Title: trc, Serine/threonine-protein kinase tricornered in Drosophila melanogaster [Q9NBK5]

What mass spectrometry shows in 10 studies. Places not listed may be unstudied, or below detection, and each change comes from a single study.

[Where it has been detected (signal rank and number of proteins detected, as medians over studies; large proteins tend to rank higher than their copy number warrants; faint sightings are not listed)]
- head: rank 1800 of 4600 (4 studies, 600 to 2200)
- preblastoderm embryo extract: rank 1500 of 2500 (1 study)
- prepupa: rank 2600 of 6900 (1 study)
- S2R+ cells: rank 2200 of 4200 (1 study)
- whole body: rank 2500 of 4900 (2 studies, 2100 to 2800)
- larva: rank 2800 of 5100 (2 studies)
- testis: rank 3500 of 5700 (1 study)